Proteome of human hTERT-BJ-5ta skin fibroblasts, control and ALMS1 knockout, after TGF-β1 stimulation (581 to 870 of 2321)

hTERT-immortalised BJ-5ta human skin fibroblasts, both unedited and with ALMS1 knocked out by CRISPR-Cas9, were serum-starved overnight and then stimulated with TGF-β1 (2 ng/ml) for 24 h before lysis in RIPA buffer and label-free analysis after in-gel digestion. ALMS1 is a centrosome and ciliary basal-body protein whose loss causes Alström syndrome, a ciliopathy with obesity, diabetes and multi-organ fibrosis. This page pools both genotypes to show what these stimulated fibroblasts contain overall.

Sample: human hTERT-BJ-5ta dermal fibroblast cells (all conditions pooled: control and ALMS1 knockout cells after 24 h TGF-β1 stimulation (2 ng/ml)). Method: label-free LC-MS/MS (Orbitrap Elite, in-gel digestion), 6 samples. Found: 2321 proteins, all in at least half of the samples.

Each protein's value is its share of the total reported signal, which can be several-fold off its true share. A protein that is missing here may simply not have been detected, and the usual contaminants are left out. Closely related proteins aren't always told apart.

Gene or accession	Description	Share (%)
PDHA1	Pyruvate dehydrogenase E1 component subunit alpha, somatic form, mitochondrial	0.033
MAVS	Mitochondrial antiviral-signaling protein	0.033
CACYBP	Calcyclin-binding protein	0.033
PUF60	Poly(U)-binding-splicing factor PUF60	0.033
PSMB2	Proteasome subunit beta type-2	0.033
SH3BGRL3	SH3 domain binding glutamic acid-rich protein like 3, isoform CRA_a	0.033
TPM3	Tropomyosin 3 isoform 1	0.033
SEC13	Protein SEC13 homolog	0.033
ETFB	Electron transfer flavoprotein subunit beta	0.033
PSMC6	26S proteasome regulatory subunit 10B	0.033
Q59ED7	NADPH--hemoprotein reductase	0.033
ANXA6	Annexin	0.033
EIF3F	Eukaryotic translation initiation factor 3 subunit F	0.033
NPEPPS	Puromycin-sensitive aminopeptidase	0.033
HLA-B	HLA class I histocompatibility antigen, B alpha chain	0.033
COX2	Cytochrome c oxidase subunit 2	0.033
PSMD7	26S proteasome non-ATPase regulatory subunit 7	0.033
B7Z6S9	Glucosylceramidase	0.032
PDLIM5	PDZ and LIM domain 5, isoform CRA_c	0.032
PYGB	Glycogen phosphorylase, brain form	0.032
NAPA	Alpha-soluble NSF attachment protein	0.032
FKBP4	Peptidyl-prolyl cis-trans isomerase FKBP4	0.032
PAPSS2	Bifunctional 3'-phosphoadenosine 5'-phosphosulfate synthase 2	0.032
B2R5H0	Protein S100	0.032
DECR1	2,4-dienoyl-CoA reductase [(3E)-enoyl-CoA-producing], mitochondrial	0.032
NDUFS1	NADH-ubiquinone oxidoreductase 75 kDa subunit, mitochondrial	0.032
USP5	Ubiquitin carboxyl-terminal hydrolase 5	0.031
HM13	Signal peptide peptidase	0.031
FGF2	Fibroblast growth factor	0.031
DNAJC3	DnaJ homolog subfamily C member 3	0.031
SERPINE1	Serpin peptidase inhibitor, clade E (Nexin, plasminogen activator inhibitor type 1), member 1, isoform CRA_b	0.031
RAB1A	H.sapiens ras-related Hrab1A protein	0.031
COX4I1	Cytochrome c oxidase subunit 4 isoform 1, mitochondrial	0.031
HEL-S-66p	Epididymis secretory sperm binding protein Li 66p	0.031
A8K5T7	cDNA FLJ75365, highly similar to Homo sapiens SUGT1B (SUGT1) mRNA	0.031
B2R960	cDNA, FLJ94230, highly similar to Homo sapiens thioredoxin-like 1 (TXNL1), mRNA	0.031
USP14	Ubiquitin carboxyl-terminal hydrolase 14	0.031
B4DR52	Histone H2B	0.031
RARS1	Arginine--tRNA ligase, cytoplasmic	0.031
AHSA1	Activator of 90 kDa heat shock protein ATPase homolog 1	0.031
AK3	GTP:AMP phosphotransferase AK3, mitochondrial	0.031
SEC24D	Protein transport protein Sec24D	0.031
CSNK2A1	CSNK2A1 protein	0.031
B2R4D5	Actin-related protein 2/3 complex subunit 3	0.031
ANXA11	Annexin A11	0.031
LETM1	Mitochondrial proton/calcium exchanger protein	0.031
RTN3	Reticulon-3	0.031
CCN2	CCN family member 2	0.03
DAD1	Dolichyl-diphosphooligosaccharide--protein glycosyltransferase subunit DAD1	0.03
ALDH7A1	Alpha-aminoadipic semialdehyde dehydrogenase	0.03
CTTN	Src substrate cortactin	0.03
UQCRFS1	Cytochrome b-c1 complex subunit Rieske, mitochondrial	0.03
AIFM1	Apoptosis-inducing factor 1, mitochondrial	0.03
UBA2	SUMO-activating enzyme subunit 2	0.03
P4HA2	Prolyl 4-hydroxylase subunit alpha-2	0.03
PSMD14	26S proteasome non-ATPase regulatory subunit 14	0.03
HNRNPF	Heterogeneous nuclear ribonucleoprotein F	0.03
SPCS2	Signal peptidase complex subunit 2	0.03
SRPRA	Signal recognition particle receptor subunit alpha	0.03
PRPF19	Pre-mRNA-processing factor 19	0.03
MGST1	Microsomal glutathione S-transferase 1, isoform CRA_a	0.03
GLG1	Golgi apparatus protein 1	0.03
MESD	LRP chaperone MESD	0.03
SRM	Spermidine synthase	0.03
SH3GL1	SH3-domain GRB2-like 1, isoform CRA_b	0.029
DARS1	Aspartate--tRNA ligase, cytoplasmic	0.029
CNP	2',3'-cyclic-nucleotide 3'-phosphodiesterase	0.029
PEDS1-UBE2V1	HCG2044781	0.029
SARS	Serine--tRNA ligase, cytoplasmic	0.029
CAV2	Caveolin-2	0.029
ECHS1	Enoyl-CoA hydratase, mitochondrial	0.029
SNRPD2	Small nuclear ribonucleoprotein Sm D2	0.029
TOR1AIP1	Torsin-1A-interacting protein 1	0.029
A8K3A8	cDNA FLJ75085, highly similar to Homo sapiens glutaminyl-tRNA synthetase (QARS), mRNA	0.029
SRSF1	Serine/arginine-rich-splicing factor 1	0.029
AP1B1	AP-1 complex subunit beta-1	0.029
RPL23	Large ribosomal subunit protein uL14	0.029
TOMM40	Mitochondrial import receptor subunit TOM40 homolog	0.029
CTSA	Carboxypeptidase	0.029
SFRS3	Splicing factor arginine/serine-rich 3	0.029
POFUT1	GDP-fucose protein O-fucosyltransferase 1	0.029
DYNC1I2	Cytoplasmic dynein 1 intermediate chain 2	0.029
IGFBP7	Insulin-like growth factor-binding protein 7	0.029
PITRM1	Presequence protease, mitochondrial	0.029
NCLN	BOS complex subunit NCLN	0.029
SSRP1	FACT complex subunit SSRP1	0.029
GMPS	GMP synthase [glutamine-hydrolyzing]	0.029
EEA1	Early endosome antigen 1	0.028
PARVA	Alpha-parvin	0.028
MCM7	DNA replication licensing factor MCM7	0.028
B2R802	cDNA, FLJ93681, highly similar to Homo sapiens small nuclear ribonucleoprotein polypeptide A (SNRPA), mRNA	0.028
VASN	Vasorin	0.028
PSMB7	Proteasome subunit beta type	0.028
PRKDC	DNA-dependent protein kinase catalytic subunit	0.028
EIF3L	Eukaryotic translation initiation factor 3 subunit L	0.028
CAPRIN1	Caprin-1	0.028
B4E1J8	cDNA FLJ56285, highly similar to ADP-ribosylation factor-like protein 8B	0.028
GNAS	Guanine nucleotide-binding protein G(s) subunit alpha isoforms XLas	0.028
TOMM70	Mitochondrial import receptor subunit TOM70	0.028
EIF4H	Eukaryotic translation initiation factor 4H	0.028
HEL103	Signal recognition particle subunit SRP72	0.028
GNA11	Guanine nucleotide-binding protein subunit alpha-11	0.027
STING	Stimulator of interferon protein	0.027
CD9	Tetraspanin	0.027
SNRPD1	Small nuclear ribonucleoprotein Sm D1	0.027
MANF	Mesencephalic astrocyte-derived neurotrophic factor	0.027
B4DVA7	Beta-hexosaminidase	0.027
MCM3	DNA replication licensing factor MCM3	0.027
MTDH	Metadherin, isoform CRA_a	0.027
MOGS	Mannosyl-oligosaccharide glucosidase	0.027
LONP1	Lon protease homolog, mitochondrial	0.027
ILK	Integrin-linked protein kinase	0.027
PCYOX1	Prenylcysteine oxidase 1	0.027
B2R7P8	cDNA, FLJ93545, highly similar to Homo sapiens 5-aminoimidazole-4-carboxamide ribonucleotide formyltransferase/IMP cyclohydrolase (ATIC), mRNA	0.027
A0A024QYS2	Transmembrane 9 superfamily member	0.027
EPHA2	Ephrin type-A receptor 2	0.027
ACSL4	Long-chain-fatty-acid--CoA ligase 4	0.027
RAB6A	RAB6A, member RAS oncogene family, isoform CRA_b	0.027
NUP93	Nuclear pore complex protein Nup93	0.027
FDPS	Farnesyl pyrophosphate synthase	0.027
CPSF6	Cleavage and polyadenylation specificity factor subunit 6	0.026
TWF2	Twinfilin-2	0.026
CTSC	Dipeptidyl peptidase 1	0.026
TUBAL3	Tubulin alpha chain-like 3	0.026
STRAP	Serine-threonine kinase receptor-associated protein	0.026
CSTB	CSTB protein	0.026
CALM2	Calmodulin-2	0.026
B4E2A6	cDNA FLJ55508, highly similar to Sad1/unc-84-like protein 2	0.026
PYCR1	Pyrroline-5-carboxylate reductase 1, mitochondrial	0.026
CUL4B	Cullin-4B	0.026
VAMP3	Vesicle-associated membrane protein 3	0.026
A8K2Q6	Peptidyl-prolyl cis-trans isomerase	0.026
ERLIN2	Erlin-2	0.026
B3KQB4	PRA1 family protein	0.026
SRP54	Signal recognition particle subunit SRP54	0.026
ZNF207	BUB3-interacting and GLEBS motif-containing protein ZNF207	0.026
COTL1	Coactosin-like protein	0.026
HNRNPL	Heterogeneous nuclear ribonucleoprotein L	0.026
HNRNPA0	Heterogeneous nuclear ribonucleoprotein A0	0.026
FLNB	Filamin-B	0.026
SCFD1	Sec1 family domain-containing protein 1	0.026
A0A096LPI6	Uncharacterized protein	0.026
GOLIM4	Golgi integral membrane protein 4	0.026
MTCH2	Mitochondrial carrier homolog 2	0.026
RPL36	Large ribosomal subunit protein eL36	0.026
ETF1	Eukaryotic peptide chain release factor subunit 1	0.026
GTF2I	General transcription factor II-I	0.026
B4DZF2	cDNA FLJ59571, highly similar to Eukaryotic translation initiation factor 4gamma 2	0.025
DDX3X	ATP-dependent RNA helicase DDX3X	0.025
FDFT1	Squalene synthase	0.025
PLD3	Phospholipase D family, member 3, isoform CRA_b	0.025
COL18A1	Collagen alpha-1(XVIII) chain	0.025
USP7	Ubiquitin carboxyl-terminal hydrolase 7	0.025
DDX42	ATP-dependent RNA helicase DDX42	0.025
A8K335	Gamma-glutamyl hydrolase	0.025
B2RBE0	cDNA, FLJ95462, highly similar to Homo sapiens fatty-acid-Coenzyme A ligase, long-chain 3 (FACL3),mRNA	0.025
GBP1	Guanylate-binding protein 1	0.025
PDXK	Pyridoxal kinase	0.025
EPB41L2	Band 4.1-like protein 2	0.025
DBN1	Drebrin	0.025
SCAMP3	Secretory carrier-associated membrane protein 3	0.025
RAB18	Ras-related protein Rab-18	0.025
HNRPA1	Heterogeneous nuclear ribonucleoprotein A1, isoform CRA_b	0.025
MCM6	DNA replication licensing factor MCM6	0.025
EIF3H	Eukaryotic translation initiation factor 3 subunit H	0.025
SRP68	Signal recognition particle subunit SRP68	0.025
SF3B1	Splicing factor 3B subunit 1	0.025
GDI1	Rab GDP dissociation inhibitor	0.025
RAB5A	RAB5A, member RAS oncogene family, isoform CRA_a	0.025
B7ZB83	cDNA, FLJ79447, highly similar to Nucleosome assembly protein 1-like 4	0.025
B2RCM2	cDNA, FLJ96156, highly similar to Homo sapiens leucyl-tRNA synthetase (LARS), mRNA	0.025
GFPT1	Glutamine--fructose-6-phosphate aminotransferase [isomerizing] 1	0.025
NSDHL	Sterol-4-alpha-carboxylate 3-dehydrogenase, decarboxylating	0.024
GSTK1	Glutathione S-transferase kappa 1	0.024
SLC16A3	Monocarboxylate transporter 4	0.024
PRRC1	Protein PRRC1	0.024
HIST1H4L	Histone H4	0.024
RDX	Radixin	0.024
INF2	Inverted formin-2	0.024
CNN1	Calponin-1	0.024
ADRM1	Proteasomal ubiquitin receptor ADRM1	0.024
TMEM165	Putative divalent cation/proton antiporter TMEM165	0.024
PPP1CA	Serine/threonine-protein phosphatase PP1-alpha catalytic subunit	0.024
RRAS	Ras-related protein R-Ras	0.024
PDHB	Pyruvate dehydrogenase E1 component subunit beta, mitochondrial	0.024
HADH	Hydroxyacyl-coenzyme A dehydrogenase, mitochondrial	0.024
ITGA3	Integrin alpha-3	0.024
RPS23	Ribosomal protein S23, isoform CRA_a	0.024
REEP5	Receptor expression-enhancing protein 5	0.024
PARP1		0.024
OGDH	2-oxoglutarate dehydrogenase complex component E1	0.024
RBM25	RNA-binding protein 25	0.024
DNAJC5	DnaJ homolog subfamily C member 5	0.024
GALNT2	Polypeptide N-acetylgalactosaminyltransferase	0.024
UBAP2L	Ubiquitin-associated protein 2-like	0.024
CKAP5	Cytoskeleton-associated protein 5	0.024
RPS27	Small ribosomal subunit protein eS27	0.023
SUCLG1	Succinate--CoA ligase [ADP/GDP-forming] subunit alpha, mitochondrial	0.023
ANXA7	Annexin A7	0.023
SAE1	SUMO-1 activating enzyme subunit 1, isoform CRA_b	0.023
FKBP3	Peptidyl-prolyl cis-trans isomerase FKBP3	0.023
A0A140VK65	Testicular secretory protein Li 65	0.023
ENPP1	Ectonucleotide pyrophosphatase/phosphodiesterase family member 1	0.023
DPP3	Dipeptidyl peptidase 3	0.023
DNAJA2	DnaJ homolog subfamily A member 2	0.023
CYP51A1	Lanosterol 14-alpha demethylase	0.023
OXCT1	Succinyl-CoA:3-ketoacid coenzyme A transferase 1, mitochondrial	0.023
GSPT1	Eukaryotic peptide chain release factor GTP-binding subunit ERF3A	0.023
PXN	Paxillin	0.023
B4DE76	cDNA FLJ57507, highly similar to Ran-specific GTPase-activating protein	0.023
OLA1	Obg-like ATPase 1	0.023
DAZAP1	DAZ associated protein 1 isoform 1	0.023
Q5U043	S-(hydroxymethyl)glutathione dehydrogenase	0.023
MCM4	DNA helicase	0.023
AP2A2	AP-2 complex subunit alpha-2	0.023
DCTN1	Dynactin subunit 1	0.023
ATP6V0D1	V-type proton ATPase subunit	0.023
ITGAV	ITGAV protein	0.023
RAB5B	Ras-related protein Rab-5B	0.023
H3BN98	40S ribosomal protein S15a	0.023
UPF1	UPF1 regulator of nonsense transcripts homolog (Yeast), isoform CRA_a	0.023
B2RAU5	Sorting nexin	0.023
IMPAD1	Inositol monophosphatase domain containing 1, isoform CRA_a	0.023
PPP1CB	Serine/threonine-protein phosphatase PP1-beta catalytic subunit	0.022
TST	Thiosulfate sulfurtransferase	0.022
HSD17B10	Hydroxysteroid dehydrogenase 10 isoform 1	0.022
API5	Apoptosis inhibitor 5	0.022
KANK2	KN motif and ankyrin repeat domain-containing protein 2	0.022
B4E3D4	cDNA FLJ56293, highly similar to Transmembrane glycoprotein NMB	0.022
PGLS	6-phosphogluconolactonase	0.022
PCK2	Phosphoenolpyruvate carboxykinase 2 isoform 1	0.022
B4DRS6	Sideroflexin	0.022
PAK2	Serine/threonine-protein kinase PAK 2	0.022
ADSS	Adenylosuccinate synthetase isozyme 2	0.022
CAMK2D	Calcium/calmodulin-dependent protein kinase type II subunit delta	0.022
MGST3	Microsomal glutathione S-transferase 3	0.022
B7Z6M0	Peptidylprolyl isomerase	0.022
WNT5A	Protein Wnt	0.022
PRAF2	PRA1 family protein	0.022
PRNP	Major prion protein	0.022
B2RAH5	cDNA, FLJ94919, highly similar to Homo sapiens protein phosphatase 1, regulatory (inhibitor) subunit 12A (PPP1R12A), mRNA	0.022
Q59FR8	Galectin	0.022
DNM1L	Dynamin-1-like protein	0.022
G3BP2	Ras-GTPase activating protein SH3 domain-binding protein 2, isoform CRA_a	0.022
SBDS	Ribosome maturation protein SBDS	0.022
TMEM119	Transmembrane protein 119	0.022
B2R6X6	Peptidyl-prolyl cis-trans isomerase	0.022
MTAP	S-methyl-5'-thioadenosine phosphorylase	0.022
LAMB1	Laminin subunit beta-1	0.022
RAD23B	UV excision repair protein RAD23 homolog B	0.022
ATP6V1A	V-type proton ATPase catalytic subunit A	0.021
A0A140VJK2	Glycerol-3-phosphate dehydrogenase	0.021
hCG_31253	HCG31253, isoform CRA_a	0.021
F3	Tissue factor	0.021
SNRPD3	Small nuclear ribonucleoprotein Sm D3	0.021
CD151	Tetraspanin	0.021
NDUFS3	NADH dehydrogenase [ubiquinone] iron-sulfur protein 3, mitochondrial	0.021
RAB21	RAB21, member RAS oncogene family, isoform CRA_a	0.021
RRAS2	Ras-related protein R-Ras2	0.021
A8K769	Secretory carrier-associated membrane protein	0.021
B4DJ38	cDNA FLJ56092, highly similar to Pentatricopeptide repeat protein 1	0.021
SNRP70	Small nuclear ribonucleoprotein 70kDa polypeptide (RNP antigen), isoform CRA_b	0.021
PGM3	Phosphoacetylglucosamine mutase	0.021
PTK7	Inactive tyrosine-protein kinase 7	0.021
VAPB	Vesicle-associated membrane protein-associated protein B/C	0.021
MYL9	Myosin regulatory light polypeptide 9	0.021
EIF4E	Eukaryotic translation initiation factor 4E	0.021
CD276	CD276 antigen	0.021
TGFB1I1	Transforming growth factor beta-1-induced transcript 1 protein	0.021
KPNA3	Importin subunit alpha-4	0.021
A8K9B9	cDNA FLJ77391, highly similar to Homo sapiens EH-domain containing 4 (EHD4), mRNA	0.021
UBE2D3	Ubiquitin-conjugating enzyme E2 D3	0.021
HEL60	Epididymis luminal protein 60	0.021
PFN2	Profilin	0.021
RAB10	Ras-related protein Rab-10	0.021
PSMD8	26S proteasome non-ATPase regulatory subunit 8	0.021
TPP2	Tripeptidyl-peptidase 2	0.021
ALDH9A1	4-trimethylaminobutyraldehyde dehydrogenase	0.021
EVA1B	Protein eva-1 homolog B	0.021
TPR	Nucleoprotein TPR	0.021
DHRS7	Dehydrogenase/reductase SDR family member 7	0.02
RPL38	Large ribosomal subunit protein eL38	0.02
SF3B2	Splicing factor 3B subunit 2	0.02
ATP5PD	ATP synthase peripheral stalk subunit d, mitochondrial	0.02
FNDC3B	Fibronectin type III domain-containing protein 3B	0.02
DYNC1LI1	Cytoplasmic dynein 1 light intermediate chain 1	0.02
PKM2	Pyruvate kinase	0.02
B2R6S9	cDNA, FLJ93097, highly similar to Homo sapiens low density lipoprotein receptor-related protein associated protein 1 (LRPAP1), mRNA	0.02
RPL22L1	60S ribosomal protein L22-like 1	0.02
B2R7W4	cDNA, FLJ93632, highly similar to Homo sapiens heterogeneous nuclear ribonucleoprotein R (HNRPR), mRNA	0.02